== Caenorhabditis elegans gldi-3 (Germ layers disorganized gldi-3) ==

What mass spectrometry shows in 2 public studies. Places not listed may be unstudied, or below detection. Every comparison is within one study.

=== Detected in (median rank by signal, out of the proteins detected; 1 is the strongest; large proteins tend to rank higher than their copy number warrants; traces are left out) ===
young adult	rank 3700 of 5400 (1 study)

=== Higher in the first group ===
added Hsp16.2 vs no added chaperone [insoluble fraction of lysate from non-synchronized hsp-17 deletion Caenorhabditis elegans heated at 37 °C]: 2.7-fold (n=4)

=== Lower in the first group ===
cisplatin (300 ug/ml, 6 h) vs untreated [1-day-old adult Caenorhabditis elegans wild-type worms]: 1.3-fold (n=4)